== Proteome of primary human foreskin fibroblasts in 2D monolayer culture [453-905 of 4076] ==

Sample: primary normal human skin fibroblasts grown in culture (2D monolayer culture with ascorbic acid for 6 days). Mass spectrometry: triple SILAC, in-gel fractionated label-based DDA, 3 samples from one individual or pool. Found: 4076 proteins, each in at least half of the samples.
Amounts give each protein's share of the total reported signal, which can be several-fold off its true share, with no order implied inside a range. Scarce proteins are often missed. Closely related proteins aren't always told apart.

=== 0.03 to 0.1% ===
Gene name	Protein name
ACBD3	Golgi resident protein GCP60
ADD1	Alpha-adducin
AKR1B1	Aldo-keto reductase family 1 member B1
ATXN2L	Ataxin-2-like protein
CLIC4	Chloride intracellular channel protein 4
ILF2	Interleukin enhancer-binding factor 2
LAP3	Cytosol aminopeptidase
LTA4H	Leukotriene A-4 hydrolase
PDGFRB	Platelet-derived growth factor receptor beta
PGM1	Phosphoglucomutase-1
RPS8	Small ribosomal subunit protein eS8
SERPINB6	Serpin B6
SMARCA5	SWI/SNF-related matrix-associated actin-dependent regulator of chromatin subfamily A member 5
SRRM2	Serine/arginine repetitive matrix protein 2
TNPO1	Transportin-1
USP9X	Ubiquitin carboxyl-terminal hydrolase 9X

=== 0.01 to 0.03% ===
Gene	Protein name
AAK1	AP2-associated protein kinase 1
ABCE1	ATP-binding cassette sub-family E member 1
ABCF2	ATP-binding cassette sub-family F member 2
ACACA	Acetyl-CoA carboxylase 1
ACAT1	Acetyl-CoA acetyltransferase, mitochondrial
ACO1	Cytoplasmic aconitate hydratase
ACSL3	Fatty acid CoA ligase Acsl3
ACSL4	Long-chain-fatty-acid--CoA ligase 4
ACTR1A	Alpha-centractin
ADAMTS1	A disintegrin and metalloproteinase with thrombospondin motifs 1
ADAR	Double-stranded RNA-specific adenosine deaminase
ADD3	Gamma-adducin
AHCYL1	S-adenosylhomocysteine hydrolase-like protein 1
ALCAM	CD166 antigen
ALDH18A1	Delta-1-pyrroline-5-carboxylate synthase
ANKFY1	Rabankyrin-5
ANXA4	Annexin A4
ANXA7	Annexin A7
AP1B1	AP-1 complex subunit beta-1
AP1G1	AP-1 complex subunit gamma-1
AP2A2	AP-2 complex subunit alpha-2
AP3D1	AP-3 complex subunit delta-1
APEH	Acylamino-acid-releasing enzyme
APEX1	DNA repair nuclease/redox regulator APEX1
API5	Apoptosis inhibitor 5
APPL2	DCC-interacting protein 13-beta
ARHGAP1	Rho GTPase-activating protein 1
ARHGEF1	Rho guanine nucleotide exchange factor 1
ARHGEF2	Rho guanine nucleotide exchange factor 2
ARL6IP5	PRA1 family protein 3
ASCC3	Activating signal cointegrator 1 complex subunit 3
ASS1	Argininosuccinate synthase
ATAD3A	ATPase family AAA domain-containing protein 3A
ATL3	Atlastin-3
ATP2B1	Plasma membrane calcium-transporting ATPase 1
ATP6V1A	V-type proton ATPase catalytic subunit A
ATP6V1B2	V-type proton ATPase subunit B, brain isoform
ATXN2	Ataxin-2
BAG6	Large proline-rich protein BAG6
BCAP31	B-cell receptor-associated protein 31
BGN	Biglycan
BSG	Basigin
BUB3	Mitotic checkpoint protein BUB3
BZW1	eIF5-mimic protein 2
CAMK2D	Calcium/calmodulin-dependent protein kinase type II subunit delta
CAPG	Macrophage-capping protein
CAPRIN1	Caprin-1
CAPZA1	F-actin-capping protein subunit alpha-1
CARS1	Cysteine--tRNA ligase, cytoplasmic
CAT	Catalase
CAV1	Caveolin-1
CAVIN3	Caveolae-associated protein 3
CBR1	Carbonyl reductase [NADPH] 1
CCN1	CCN family member 1
CD151	CD151 antigen
CD81	CD81 antigen
CDC5L	Cell division cycle 5-like protein
CDV3	Protein CDV3 homolog
CEMIP	Cell migration-inducing and hyaluronan-binding protein
CEP170	Centrosomal protein of 170 kDa
CLINT1	Clathrin interactor 1
CLUH	Clustered mitochondria protein homolog
CNOT1	CCR4-NOT transcription complex subunit 1
CNP	2',3'-cyclic-nucleotide 3'-phosphodiesterase
CNTNAP1	Contactin-associated protein 1
COL16A1	Collagen alpha-1(XVI) chain
COL4A2	Collagen alpha-2(IV) chain
COL5A1	Collagen alpha-1(V) chain
COL5A2	Collagen alpha-2(V) chain
COLGALT1	Procollagen galactosyltransferase 1
CPNE1	Copine-1
CPNE3	Copine-3
CPPED1	Serine/threonine-protein phosphatase CPPED1
CPSF7	Cleavage and polyadenylation specificity factor subunit 7
CPT1A	Carnitine O-palmitoyltransferase 1, liver isoform
CRYZ	Quinone oxidoreductase
CTPS1	CTP synthase 1
CTSD	Cathepsin D
CUL3	Cullin-3
CUL4B	Cullin-4B
CYB5R3	NADH-cytochrome b5 reductase 3
DAB2	Disabled homolog 2
DCN	Decorin
DCTN2	Dynactin subunit 2
DDOST	Dolichyl-diphosphooligosaccharide--protein glycosyltransferase 48 kDa subunit
DDX19A	ATP-dependent RNA helicase DDX19A
DDX21	Nucleolar RNA helicase 2
DDX39B	Spliceosome RNA helicase DDX39B
DDX42	ATP-dependent RNA helicase DDX42
DDX6	Probable ATP-dependent RNA helicase DDX6
DHX29	ATP-dependent RNA helicase DHX29
DHX30	ATP-dependent RNA helicase DHX30
DIAPH1	Protein diaphanous homolog 1
DLAT	Dihydrolipoyllysine-residue acetyltransferase component of pyruvate dehydrogenase complex, mitochondrial
DLD	Dihydrolipoyl dehydrogenase, mitochondrial
DLST	Dihydrolipoyllysine-residue succinyltransferase component of 2-oxoglutarate dehydrogenase complex, mitochondrial
DNAJC13	DnaJ homolog subfamily C member 13
DNM1L	Dynamin-1-like protein
DNMT1	DNA (cytosine-5)-methyltransferase 1
DOCK7	Dedicator of cytokinesis protein 7
DYNC1LI2	Cytoplasmic dynein 1 light intermediate chain 2
ECI2	Enoyl-CoA delta isomerase 2
EDC3	Enhancer of mRNA-decapping protein 3
EEA1	Early endosome antigen 1
EEF1B2	Elongation factor 1-beta
EHD4	EH domain-containing protein 4
EIF2A	Eukaryotic translation initiation factor 2A
EIF2S2	Eukaryotic translation initiation factor 2 subunit 2
EIF3D	Eukaryotic translation initiation factor 3 subunit D
EIF3E	Eukaryotic translation initiation factor 3 subunit E
EIF3F	Eukaryotic translation initiation factor 3 subunit F
EIF3G	Eukaryotic translation initiation factor 3 subunit G
EIF3I	Eukaryotic translation initiation factor 3 subunit I
EIF3L	Eukaryotic translation initiation factor 3 subunit L
EIF4B	Eukaryotic translation initiation factor 4B
EIF4H	Eukaryotic translation initiation factor 4H
EIF5A/EIF5AL1	Eukaryotic translation initiation factor 5A-1
ELAVL1	ELAV-like protein 1
EML4	Echinoderm microtubule-associated protein-like 4
ENAH	Protein enabled homolog
ENG	Endoglin
EPB41L3	Band 4.1-like protein 3
EPHA2	Ephrin type-A receptor 2
EPS8	Epidermal growth factor receptor kinase substrate 8
EPS8L2	Epidermal growth factor receptor kinase substrate 8-like protein 2
ERLIN2	Erlin-2
ERP44	Endoplasmic reticulum resident protein 44
ESD	S-formylglutathione hydrolase
ETF1	Eukaryotic peptide chain release factor subunit 1
ETFA	Electron transfer flavoprotein subunit alpha, mitochondrial
EWSR1	RNA-binding protein EWS
FAM114A1	Protein NOXP20
FARSA	Phenylalanine--tRNA ligase alpha subunit
FARSB	Phenylalanine--tRNA ligase beta subunit
FBL	rRNA 2'-O-methyltransferase fibrillarin
FBLIM1	Filamin-binding LIM protein 1
FBN2	Fibrillin-2
FDPS	Farnesyl pyrophosphate synthase
FHOD1	FH1/FH2 domain-containing protein 1
FKBP15	FK506-binding protein 15
FKBP4	Peptidyl-prolyl cis-trans isomerase FKBP4
FUBP3	Far upstream element-binding protein 3
FXR1	RNA-binding protein FXR1
FYCO1	FYVE and coiled-coil domain-containing protein 1
G3BP1	Ras GTPase-activating protein-binding protein 1
GBF1	Golgi-specific brefeldin A-resistance guanine nucleotide exchange factor 1
GBP1	Guanylate-binding protein 1
GDI1	Rab GDP dissociation inhibitor alpha
GEMIN5	Gem-associated protein 5
GLRX3	Glutaredoxin-3
GLS	Glutaminase kidney isoform, mitochondrial
GMPPB	Mannose-1-phosphate guanylyltransferase catalytic subunit beta
GMPS	GMP synthase [glutamine-hydrolyzing]
GNAI2	Guanine nucleotide-binding protein G(i) subunit alpha-2
GNB1	Guanine nucleotide-binding protein G(I)/G(S)/G(T) subunit beta-1
GOLGA2	Golgin subfamily A member 2
GOT1	Aspartate aminotransferase, cytoplasmic
GOT2	Aspartate aminotransferase, mitochondrial
GPC1	Glypican-1
GPD2	Glycerol-3-phosphate dehydrogenase, mitochondrial
GSPT1	Eukaryotic peptide chain release factor GTP-binding subunit ERF3A
GSR	Glutathione reductase, mitochondrial
GSS	Glutathione synthetase
H1-0	Histone H1.0
H2AC20/H2AC18	Histone H2A type 2-C
H4C1	Histone H4
HBS1L	HBS1-like protein
HDGF	Hepatoma-derived growth factor
HECTD1	E3 ubiquitin-protein ligase HECTD1
HERC4	Probable E3 ubiquitin-protein ligase HERC4
HGS	Hepatocyte growth factor-regulated tyrosine kinase substrate
HK2	Hexokinase-2
HLA-A	HLA class I histocompatibility antigen, A alpha chain
HM13	Signal peptide peptidase
HNRNPF	Heterogeneous nuclear ribonucleoprotein F
HNRNPH3	Heterogeneous nuclear ribonucleoprotein H3
HSPA2	Heat shock-related 70 kDa protein 2
IARS2	Isoleucine--tRNA ligase, mitochondrial
IGF2BP2	Insulin-like growth factor 2 mRNA-binding protein 2
IKBIP	Inhibitor of nuclear factor kappa-B kinase-interacting protein
ILK	Scaffold protein ILK
IMPDH2	Inosine-5'-monophosphate dehydrogenase 2
IPO4	Importin-4
IPO9	Importin-9
ITGA3	Integrin alpha-3
ITGA5	Integrin alpha-5
KARS1	Lysine--tRNA ligase
KHDRBS1	KH domain-containing, RNA-binding, signal transduction-associated protein 1
KLC1	Kinesin light chain 1
KRT17	Keratin, type I cytoskeletal 17
KRT8	Keratin, type II cytoskeletal 8
KRT9	Keratin, type I cytoskeletal 9
LAMB1	Laminin subunit beta-1
LAMB2	Laminin subunit beta-2
LAMB3	Laminin subunit beta-3
LARP1	La-related protein 1
LGALS1	Galectin-1
LMAN1	Protein ERGIC-53
LONP1	Lon protease homolog, mitochondrial
LRRC47	Leucine-rich repeat-containing protein 47
LRRFIP1	Leucine-rich repeat flightless-interacting protein 1
LSS	Lanosterol synthase
MACF1	Microtubule-actin cross-linking factor 1, isoforms 1/2/3/4/5
MACROH2A1	Core histone macro-H2A.1
MAP7D1	MAP7 domain-containing protein 1
MAPK1	Mitogen-activated protein kinase 1
MAPRE1	Microtubule-associated protein RP/EB family member 1
MAT2A	S-adenosylmethionine synthase isoform type-2
MCM4	DNA replication licensing factor MCM4
MCM7	DNA replication licensing factor MCM7
MICAL1	[F-actin]-monooxygenase MICAL1
MKI67	Proliferation marker protein Ki-67
MMP14	Matrix metalloproteinase-14
MOV10	Helicase MOV-10
MSH6	DNA mismatch repair protein Msh6
MTA2	Metastasis-associated protein MTA2
MTDH	Protein LYRIC
MTHFD1L	Monofunctional C1-tetrahydrofolate synthase, mitochondrial
MX1	Interferon-induced GTP-binding protein Mx1
MYBBP1A	Myb-binding protein 1A
MYH10	Myosin-10
MYO1D	Unconventional myosin-Id
MYO1E	Unconventional myosin-Ie
MYO6	Unconventional myosin-VI
MYO9B	Unconventional myosin-IXb
NACA	Nascent polypeptide-associated complex subunit alpha, muscle-specific form
NAMPT	Nicotinamide phosphoribosyltransferase
NANS	N-acetylneuraminate-9-phosphate synthase
NAP1L4	Nucleosome assembly protein 1-like 4
NARS1	Asparagine--tRNA ligase, cytoplasmic
NASP	Nuclear autoantigenic sperm protein
NAT10	RNA cytidine acetyltransferase
NCKAP1	Nck-associated protein 1
NDUFS1	NADH-ubiquinone oxidoreductase 75 kDa subunit, mitochondrial
NEK9	Serine/threonine-protein kinase Nek9
NEXN	Nexilin
NIBAN1	Protein Niban 1
NLN	Neurolysin, mitochondrial
NNT	NAD(P) transhydrogenase, mitochondrial
NOP2	28S rRNA (cytosine(4447)-C(5))-methyltransferase
NOP56	Nucleolar protein 56
NOP58	Nucleolar protein 58
NQO1	NAD(P)H dehydrogenase [quinone] 1
NRDC	Nardilysin
NRP1	Neuropilin-1
NSFL1C	NSFL1 cofactor p47
NT5E	5'-nucleotidase
NUCB1	Nucleobindin-1
NUDC	Nuclear migration protein nudC
NUP133	Nuclear pore complex protein Nup133
NUP153	Nuclear pore complex protein Nup153
NUP155	Nuclear pore complex protein Nup155
NUP214	Nuclear pore complex protein Nup214
NUP93	Nuclear pore complex protein Nup93
NUP98	Nuclear pore complex protein Nup98-Nup96
OAT	Ornithine aminotransferase, mitochondrial
OLA1	Obg-like ATPase 1
OSBP	Oxysterol-binding protein 1
OTUB1	Ubiquitin thioesterase OTUB1
P3H3	Prolyl 3-hydroxylase 3
PABPC4	Polyadenylate-binding protein 4
PAFAH1B1	Platelet-activating factor acetylhydrolase IB subunit beta
PAK2	Serine/threonine-protein kinase PAK 2
PARP4	Protein mono-ADP-ribosyltransferase PARP4
PATJ	InaD-like protein
PCNA	Proliferating cell nuclear antigen
PCYOX1	Prenylcysteine oxidase 1
PDCD11	Protein RRP5 homolog
PDIA5	Protein disulfide-isomerase A5
PDLIM1	PDZ and LIM domain protein 1
PELP1	Proline-, glutamic acid- and leucine-rich protein 1
PEPD	Xaa-Pro dipeptidase
PFAS	Phosphoribosylformylglycinamidine synthase
PFKL	ATP-dependent 6-phosphofructokinase, liver type
PFKM	ATP-dependent 6-phosphofructokinase, muscle type
PGAM1	Phosphoglycerate mutase 1
PGM3	Phosphoacetylglucosamine mutase
PHB1	Prohibitin 1
PHB2	Prohibitin-2
PHLDB1	Pleckstrin homology-like domain family B member 1
PICALM	Phosphatidylinositol-binding clathrin assembly protein
PLAA	Phospholipase A-2-activating protein
PLOD1	Procollagen-lysine,2-oxoglutarate 5-dioxygenase 1
PLOD3	Multifunctional procollagen lysine hydroxylase and glycosyltransferase LH3
PLXNB2	Plexin-B2
POLR2B	DNA-directed RNA polymerase II subunit RPB2
POR	NADPH--cytochrome P450 reductase
PPA1	Inorganic pyrophosphatase
PPFIBP1	Liprin-beta-1
PPP1CA	Serine/threonine-protein phosphatase PP1-alpha catalytic subunit
PPP1CB	Serine/threonine-protein phosphatase PP1-beta catalytic subunit
PPP1R18	Phostensin
PPP3CA	Protein phosphatase 3 catalytic subunit alpha
PRDX1	Peroxiredoxin-1
PRDX6	Peroxiredoxin-6
PRKAR1A	cAMP-dependent protein kinase type I-alpha regulatory subunit
PRMT5	Protein arginine N-methyltransferase 5
PRPF19	Pre-mRNA-processing factor 19
PRPF6	Pre-mRNA-processing factor 6
PRRC2A	Protein PRRC2A
PSMA1	Proteasome subunit alpha type-1
PSMC1	26S proteasome regulatory subunit 4
PSMC3	26S proteasome regulatory subunit 6A
PSMC4	26S proteasome regulatory subunit 6B
PSMC5	26S proteasome regulatory subunit 8
PSMC6	26S proteasome regulatory subunit 10B
PSMD12	26S proteasome non-ATPase regulatory subunit 12
PSMD13	26S proteasome non-ATPase regulatory subunit 13
PSMD4	26S proteasome non-ATPase regulatory subunit 4
PSMD5	26S proteasome non-ATPase regulatory subunit 5
PSMD6	26S proteasome non-ATPase regulatory subunit 6
PTGS2	Prostaglandin G/H synthase 2
PTMA	Prothymosin alpha
PTPN23	Tyrosine-protein phosphatase non-receptor type 23
PUF60	Poly(U)-binding-splicing factor PUF60
PXN	Paxillin
RAB3GAP1	Rab3 GTPase-activating protein catalytic subunit
RAB3GAP2	Rab3 GTPase-activating protein non-catalytic subunit
RABGAP1	Rab GTPase-activating protein 1
RAD50	DNA repair protein RAD50
RAI14	Ankycorbin
RALY	RNA-binding protein Raly
RBBP4	Histone-binding protein RBBP4
RCN1	Reticulocalbin-1
RCN3	Reticulocalbin-3
RDX	Radixin
RECK	Reversion-inducing cysteine-rich protein with Kazal motifs
RECQL	ATP-dependent DNA helicase Q1
RNF213	E3 ubiquitin-protein ligase RNF213
ROCK2	Rho-associated protein kinase 2
RPL14	Large ribosomal subunit protein eL14
RPL19	Large ribosomal subunit protein eL19
RRM1	Ribonucleoside-diphosphate reductase large subunit
RSL1D1	Ribosomal L1 domain-containing protein 1
RUFY1	RUN and FYVE domain-containing protein 1
RUVBL1	RuvB-like 1
RUVBL2	RuvB-like 2
SARNP	SAP domain-containing ribonucleoprotein
SART1	U4/U6.U5 tri-snRNP-associated protein 1
SART3	Spliceosome associated factor 3, U4/U6 recycling protein
SCFD1	Sec1 family domain-containing protein 1
SCRN1	Secernin-1
SCYL1	N-terminal kinase-like protein
SDHA	Succinate dehydrogenase [ubiquinone] flavoprotein subunit, mitochondrial
SEC13	Protein SEC13 homolog
SEC16A	Protein transport protein Sec16A
SEC23IP	SEC23-interacting protein
SEC24B	Protein transport protein Sec24B
SERPINB2	Plasminogen activator inhibitor 2
SET/SETSIP	Protein SET
SF1	Splicing factor 1
SFN	14-3-3 protein sigma
SH3GL1	Endophilin-A2
SH3PXD2B	SH3 and PX domain-containing protein 2B
SHMT2	Serine hydroxymethyltransferase, mitochondrial
SKIC2	Superkiller complex protein 2
SKIC3	Superkiller complex protein 3
SLC25A3	Solute carrier family 25 member 3
SLK	STE20-like serine/threonine-protein kinase
SMARCC2	SWI/SNF complex subunit SMARCC2
SMC3	Structural maintenance of chromosomes protein 3
SNX1	Sorting nexin-1
SNX9	Sorting nexin-9
SPAG9	C-Jun-amino-terminal kinase-interacting protein 4
SPART	Spartin
SQOR	Sulfide:quinone oxidoreductase, mitochondrial
SRP68	Signal recognition particle subunit SRP68
SRP72	Signal recognition particle subunit SRP72
SRPRA	Signal recognition particle receptor subunit alpha
SSB	Lupus La protein
ST13/ST13P5/ST13P4	Hsc70-interacting protein
STAT2	Signal transducer and activator of transcription 2
STOM	Stomatin
STOML2	Stomatin-like protein 2, mitochondrial
STT3A	Dolichyl-diphosphooligosaccharide--protein glycosyltransferase subunit STT3A
SUCLA2	Succinate--CoA ligase [ADP-forming] subunit beta, mitochondrial
SUGT1	Protein SGT1 homolog
SUMO1	Small ubiquitin-related modifier 1
SUMO2	Small ubiquitin-related modifier 2
SUN2	SUN domain-containing protein 2
SUPT5H	Transcription elongation factor SPT5
SVIL	Supervillin
SWAP70	Switch-associated protein 70
SYNPO2	Synaptopodin-2
TAGLN2	Transgelin-2
TBCD	Tubulin-specific chaperone D
TCERG1	Transcription elongation regulator 1
TES	Testin
TGFBI	Transforming growth factor-beta-induced protein ig-h3
THBS2	Thrombospondin-2
THOP1	Thimet oligopeptidase
THY1	Thy-1 membrane glycoprotein
TIMM50	Mitochondrial import inner membrane translocase subunit TIM50
TJP2	Tight junction protein 2
TLN2	Talin-2
TNS3	Tensin-3
TOMM70	Mitochondrial import receptor subunit TOM70
TOP1	DNA topoisomerase 1
TOP2B	DNA topoisomerase 2-beta
TOR1AIP1	Torsin-1A-interacting protein 1
TPD52L2	Tumor protein D54
TPM1	Tropomyosin alpha-1 chain
TPM3	Tropomyosin alpha-3 chain
TPR	Nucleoprotein TPR
TRAP1	Heat shock protein 75 kDa, mitochondrial
TRIOBP	TRIO and F-actin-binding protein
TRIP6	Thyroid receptor-interacting protein 6
TTLL12	Tubulin--tyrosine ligase-like protein 12
TUBA1C	Tubulin alpha-1C chain
TUBA4A	Tubulin alpha-4A chain
TUBB2A/TUBB2B	Tubulin beta-2A chain
TWF1	Twinfilin-1
TWF2	Twinfilin-2
TXNL1	Thioredoxin-like protein 1
TXNRD1	Thioredoxin reductase 1, cytoplasmic
U2AF2	Splicing factor U2AF 65 kDa subunit
UAP1	UDP-N-acetylhexosamine pyrophosphorylase
UBA2	SUMO-activating enzyme subunit 2
UNC45A	Protein unc-45 homolog A
UQCRC1	Cytochrome b-c1 complex subunit 1, mitochondrial
UQCRC2	Cytochrome b-c1 complex subunit 2, mitochondrial
USP14	Ubiquitin carboxyl-terminal hydrolase 14
USP7	Ubiquitin carboxyl-terminal hydrolase 7
VAPA	Vesicle-associated membrane protein-associated protein A
VASN	Vasorin
VASP	Vasodilator-stimulated phosphoprotein
WARS1	Tryptophan--tRNA ligase, cytoplasmic
WASHC2A	WASH complex subunit 2A
YAP1	Transcriptional coactivator YAP1
YBX3	Y-box-binding protein 3
YLPM1	YLP motif-containing protein 1
YWHAB	14-3-3 protein beta/alpha
YWHAG	14-3-3 protein gamma
YWHAH	14-3-3 protein eta
ZC3HAV1	Zinc finger CCCH-type antiviral protein 1
ZFR	Zinc finger RNA-binding protein
ZNF207	BUB3-interacting and GLEBS motif-containing protein ZNF207